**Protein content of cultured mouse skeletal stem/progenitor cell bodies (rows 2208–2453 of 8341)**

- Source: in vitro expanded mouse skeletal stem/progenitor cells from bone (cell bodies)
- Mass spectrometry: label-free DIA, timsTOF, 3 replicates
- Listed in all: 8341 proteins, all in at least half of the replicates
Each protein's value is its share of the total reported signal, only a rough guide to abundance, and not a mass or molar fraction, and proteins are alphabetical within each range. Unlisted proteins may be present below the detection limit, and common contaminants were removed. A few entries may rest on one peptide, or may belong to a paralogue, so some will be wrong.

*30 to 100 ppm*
AP2-associated protein kinase 1 (Aak1); ATP-binding cassette sub-family F member 1 (Abcf1); Isobutyryl-CoA dehydrogenase, mitochondrial (Acad8); Short/branched chain specific acyl-CoA dehydrogenase, mitochondrial (Acadsb); Actin-like protein 6A (Actl6a); Acylphosphatase-1 (Acyp1); Adenylosuccinate lyase (Adsl); Mitochondrial inner membrane m-AAA protease component AFG3L2 (Afg3l2); Arf-GAP domain and FG repeat-containing protein 1 (Agfg1); Protein argonaute-1 (Ago1); Axin interactor, dorsalization-associated protein (Aida); RAC-alpha serine/threonine-protein kinase (Akt1); Aldehyde dehydrogenase X, mitochondrial (Aldh1b1); E3 ubiquitin-protein ligase AMFR (Amfr); Mineralization regulator ANKH (Ankh); tRNA endonuclease ANKZF1 (Ankzf1); Apoptotic protease-activating factor 1 (Apaf1); Rho GTPase-activating protein 45 (Arhgap45); E3 ubiquitin-protein ligase ARIH1 (Arih1); Serine-protein kinase ATM (Atm); Calcium-transporting ATPase type 2C member 1 (Atp2c1).
V-type proton ATPase subunit S1 (Atp6ap1); BET1 homolog (Bet1); Tyrosine-protein kinase BTK (Btk); Mitotic checkpoint protein BUB3 (Bub3); Carbonic anhydrase 1 (Ca1); Caspase-6 (Casp6); Coiled-coil and C2 domain-containing protein 1B (Cc2d1b); Coiled-coil domain-containing protein 134 (Ccdc134); OX-2 membrane glycoprotein (Cd200); CD2-associated protein (Cd2ap); Serine/threonine-protein kinase MRCK beta (Cdc42bpb); Cell division cycle 5-like protein (Cdc5l); Cyclin-dependent kinase 11B (Cdk11b); Cadherin EGF LAG seven-pass G-type receptor 3 (Celsr3); Centrosomal protein of 170 kDa protein B (Cep170b); Ceramide synthase 6 (Cers6); Ceramide transfer protein (Cert1); Chromodomain-helicase-DNA-binding protein 8 (Chd8); Chitinase domain-containing protein 1 (Chid1); Charged multivesicular body protein 6 (Chmp6); Calcineurin B homologous protein 1 (Chp1).
Chloride channel CLIC-like protein 1 (Clcc1); Clathrin interactor 1 (Clint1); Putative lipid scramblase CLPTM1 (Clptm1); N-acylneuraminate cytidylyltransferase (Cmas); Protein canopy homolog 3 (Cnpy3); COMM domain-containing protein 4 (Commd4); COP9 signalosome complex subunit 8 (Cops8); Ceruloplasmin (Cp); Cleavage and polyadenylation specificity factor subunit 7 (Cpsf7); Complement component receptor 1-like protein (Cr1l); Protein disulfide isomerase Creld1 (Creld1); Quinone oxidoreductase-like protein 1 (Cryzl1); NADH-cytochrome b5 reductase 1 (Cyb5r1); CYFIP-related Rac1 interactor A (Cyria); Dystroglycan 1 (Dag1); Diacylglycerol lipase-beta (Daglb); Small ribosomal subunit protein mS29 (Dap3); Death-associated protein kinase 3 (Dapk3); m7GpppX diphosphatase (Dcps); Sphingolipid delta(4)-desaturase DES1 (Degs1); 7-dehydrocholesterol reductase (Dhcr7).
Dihydrofolate reductase (Dhfr); ATP-dependent RNA helicase DHX30 (Dhx30); Protein diaphanous homolog 2 (Diaph2); DmX-like protein 1 (Dmxl1); DnaJ homolog subfamily C member 25 (Dnajc25); Dynamin-3 (Dnm3); Dedicator of cytokinesis protein 11 (Dock11); Protein Dr1 (Dr1); Dr1-associated corepressor (Drap1); Dual specificity protein phosphatase 3 (Dusp3); ER degradation-enhancing alpha-mannosidase-like protein 3 (Edem3); Translation initiation factor eIF2B subunit alpha (Eif2b1); Eukaryotic translation initiation factor 6 (Eif6); Epidermal growth factor receptor substrate 15-like 1 (Eps15l1); ERI1 exoribonuclease 3 (Eri3); Endoplasmic reticulum lectin 1 (Erlec1); Exocyst complex component 2 (Exoc2); Exocyst complex component 6B (Exoc6b); Exocyst complex component 8 (Exoc8); F-BAR domain only protein 2 (Fcho2); Peptidyl-prolyl cis-trans isomerase FKBP4 (Fkbp4).
Formin-binding protein 4 (Fnbp4); RNA-binding protein FXR1 (Fxr1); Gamma-aminobutyric acid receptor-associated protein (Gabarap); Galactose mutarotase (Galm); GTPase-activating protein and VPS9 domain-containing protein 1 (Gapvd1); Growth arrest-specific protein 7 (Gas7); Golgi-specific brefeldin A-resistance guanine nucleotide exchange factor 1 (Gbf1); Gap junction alpha-1 protein (Gja1); Glutaminase kidney isoform, mitochondrial (Gls); Guanine nucleotide-binding protein subunit alpha-11 (Gna11); Golgin subfamily A member 3 (Golga3); G patch domain-containing protein 8 (Gpatch8); Glyoxylate reductase/hydroxypyruvate reductase (Grhpr); Very-long-chain (3R)-3-hydroxyacyl-CoA dehydratase 2 (Hacd2); Hydroxyacylglutathione hydrolase, mitochondrial (Hagh); Histidine--tRNA ligase, mitochondrial (Hars2); Porphobilinogen deaminase (Hmbs); High mobility group protein HMG-I/HMG-Y (Hmga1); Hydroxymethylglutaryl-CoA synthase, cytoplasmic (Hmgcs1); Heterogeneous nuclear ribonucleoprotein L (Hnrnpl); Basement membrane-specific heparan sulfate proteoglycan core protein (Hspg2).
Insulin-like growth factor 2 (Igf2); Insulin-like growth factor-binding protein 7 (Igfbp7); 2-hydroxyacyl-CoA lyase 2 (Ilvbl); Interferon-stimulated 20 kDa exonuclease-like 2 (Isg20l2); Integrin alpha-1 (Itga1); Integral membrane protein 2B (Itm2b); Inosine triphosphate pyrophosphatase (Itpa); ER lumen protein-retaining receptor 2 (Kdelr2); GTPase KRas (Kras); La-related protein 4B (Larp4b); Galectin-8 (Lgals8); Galectin-like protein 2 (Lgalsl2); Protein lin-7 homolog C (Lin7c); Endoplasmic reticulum junction formation protein lunapark (Lnpk); Volume-regulated anion channel subunit LRRC8C (Lrrc8c); U6 snRNA-associated Sm-like protein LSm3 (Lsm3); Latexin (Lxn); Lymphocyte antigen 86 (Ly86); Acyl-protein thioesterase 2 (Lypla2); Microtubule-associated protein 1B (Map1b); Mitogen-activated protein kinase kinase kinase 20 (Map3k20).
Muscleblind-like protein 1 (Mbnl1); DNA replication licensing factor MCM5 (Mcm5); DNA replication licensing factor MCM7 (Mcm7); Methionine aminopeptidase 1 (Metap1); Lactadherin (Mfge8); MICAL-like protein 2 (Micall2); U3 small nucleolar ribonucleoprotein protein MPP10 (Mphosph10); Large ribosomal subunit protein uL18m (Mrpl18); Large ribosomal subunit protein uL22m (Mrpl22); Large ribosomal subunit protein mL37 (Mrpl37); Large ribosomal subunit protein mL39 (Mrpl39); Small ribosomal subunit protein mS26 (Mrps26); Small ribosomal subunit protein uS7m (Mrps7); Metastasis-associated protein MTA2 (Mta2); Mitochondrial amidoxime reducing component 2 (Mtarc2); Serine/threonine-protein kinase mTOR (Mtor); Myosin-1 (Myh1); NADH dehydrogenase [ubiquinone] 1 alpha subcomplex subunit 12 (Ndufa12); Nuclear factor NF-kappa-B p105 subunit (Nfkb1); Cysteine desulfurase (Nfs1); Neutrophilic granule protein (Ngp).
Nucleolar protein 12 (Nol12); Nitric oxide synthase, inducible (Nos2); Nuclear receptor-binding protein (Nrbp1); Nuclear pore complex protein Nup98-Nup96 (Nup98); 2'-5'-oligoadenylate synthase-like protein 2 (Oasl2); Protein odr-4 homolog (Odr4); Opioid growth factor receptor (Ogfr); Polyadenylate-binding protein-interacting protein 1 (Paip1); Prenylcysteine oxidase 1 (Pcyox1); Pyruvate dehydrogenase phosphatase regulatory subunit, mitochondrial (Pdpr); Pyridoxal kinase (Pdxk); Phosphoacetylglucosamine mutase (Pgm3); PHD finger-like domain-containing protein 5A (Phf5a); Phosphoinositide 3-kinase regulatory subunit 4 (Pik3r4); Membrane-associated phosphatidylinositol transfer protein 2 (Pitpnm2); Plexin-A1 (Plxna1); Protein O-glucosyltransferase 2 (Poglut2); Protein O-glucosyltransferase 3 (Poglut3); Polymerase delta-interacting protein 2 (Poldip2); Peptidyl-prolyl cis-trans isomerase D (Ppid); Peptidyl-prolyl cis-trans isomerase G (Ppig).
Serine/threonine-protein phosphatase 2A 56 kDa regulatory subunit gamma isoform (Ppp2r5c); Serine/threonine-protein phosphatase 2A 56 kDa regulatory subunit epsilon isoform (Ppp2r5e); Serine/threonine-protein phosphatase 6 regulatory subunit 1 (Ppp6r1); 5'-AMP-activated protein kinase subunit gamma-1 (Prkag1); Prostamide/prostaglandin F synthase (Prxl2b); Proteasome assembly chaperone 2 (Psmg2); Tyrosine-protein phosphatase non-receptor type 23 (Ptpn23); Receptor-type tyrosine-protein phosphatase eta (Ptprj); Transcriptional activator protein Pur-alpha (Pura); Peroxidasin homolog (Pxdn); Paxillin (Pxn); Pyrroline-5-carboxylate reductase 3 (Pycr3); KH domain-containing RNA-binding protein QKI (Qki); Serine/threonine-protein kinase RIO3 (Riok3); Large ribosomal subunit protein eL29 (Rpl29); Ribonuclease P protein subunit p30 (Rpp30); Ras-related GTP-binding protein C (Rragc); Ribosomal L1 domain-containing protein 1 (Rsl1d1); Splicing regulator SDE2 (Sde2); SEC23-interacting protein (Sec23ip); Protein transport protein Sec24A (Sec24a).
Selenide, water dikinase 1 (Sephs1); Serine incorporator 1 (Serinc1); Actin-histidine N-methyltransferase (Setd3); Small glutamine-rich tetratricopeptide repeat-containing protein alpha (Sgta); SHC-transforming protein 1 (Shc1); Src kinase-associated phosphoprotein 2 (Skap2); Solute carrier family 12 member 9 (Slc12a9); Neutral amino acid transporter A (Slc1a4); Solute carrier family 23 member 2 (Slc23a2); Solute carrier family 2, facilitated glucose transporter member 6 (Slc2a6); UDP-galactose translocator (Slc35a2); Solute carrier family 38 member 10 (Slc38a10); Sodium/hydrogen exchanger 9B2 (Slc9b2); SWI/SNF-related matrix-associated actin-dependent regulator of chromatin subfamily A member 1 (Smarca1); SWI/SNF-related matrix-associated actin-dependent regulator of chromatin subfamily A member 5 (Smarca5); Structural maintenance of chromosomes protein 2 (Smc2); Structural maintenance of chromosomes flexible hinge domain-containing protein 1 (Smchd1); Beta-2-syntrophin (Sntb2); SNW domain-containing protein 1 (Snw1); Sperm-associated antigen 7 (Spag7); Sphingosine kinase 2 (Sphk2).
SLIT-ROBO Rho GTPase-activating protein 2 (Srgap2); Signal transducing adapter molecule 1 (Stam); Double-stranded RNA-binding protein Staufen homolog 1 (Stau1); Serine/threonine-protein kinase 10 (Stk10); Striatin (Strn); Syntaxin-8 (Stx8); Surfeit locus protein 1 (Surf1); Transforming acidic coiled-coil-containing protein 1 (Tacc1); Serine/threonine-protein kinase TAO3 (Taok3); Threonine--tRNA ligase, mitochondrial (Tars2); TBC1 domain family member 15 (Tbc1d15); Thrombospondin-2 (Thbs2); THO complex subunit 2 (Thoc2); Nucleolysin TIAR (Tial1); Mitochondrial import inner membrane translocase subunit Tim22 (Timm22); Mitochondrial import inner membrane translocase subunit Tim9 (Timm9); Serine/threonine-protein kinase tousled-like 2 (Tlk2); Tensin-3 (Tns3); Tumor protein D54 (Tpd52l2); Transformer-2 protein homolog alpha (Tra2a); Cdc42-interacting protein 4 (Trip10).
Translin-associated protein X (Tsnax); Terminal uridylyltransferase 7 (Tut7); Alpha-taxilin (Txlna); Splicing factor U2AF 35 kDa subunit (U2af1); Ubiquitin-conjugating enzyme E2 Q2 (Ube2q2); Ubiquitin domain-containing protein UBFD1 (Ubfd1); Ubiquitin carboxyl-terminal hydrolase isozyme L3 (Uchl3); Ubiquitin carboxyl-terminal hydrolase 10 (Usp10); Ubiquitin carboxyl-terminal hydrolase 36 (Usp36); Vacuolar protein sorting-associated protein 26C (Vps26c); Vacuolar protein sorting-associated protein 33A (Vps33a); Vacuolar protein sorting-associated protein 4B (Vps4b); WD repeat-containing protein 37 (Wdr37); Exportin-T (Xpot); Zinc finger C2HC domain-containing protein 1A (Zc2hc1a).